SPBC21B10.07 – Probable glycosidase C21B10.07 in Schizosaccharomyces pombe [Q9USW3]

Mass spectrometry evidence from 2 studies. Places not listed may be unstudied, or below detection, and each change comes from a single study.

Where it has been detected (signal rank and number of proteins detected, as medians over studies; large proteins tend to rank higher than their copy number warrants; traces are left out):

  cultured cells; rank 2100 of 3600 (1 study)

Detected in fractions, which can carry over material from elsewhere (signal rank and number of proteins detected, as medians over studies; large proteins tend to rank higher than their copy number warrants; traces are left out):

  cultured cells, culture medium; rank 760 of 2800 (1 study)

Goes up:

  phosphate starvation for 12 h vs phosphate-replete medium [culture medium of Schizosaccharomyces pombe cells grown in defined synthetic medium for 12 h]: 1.6× (n=3)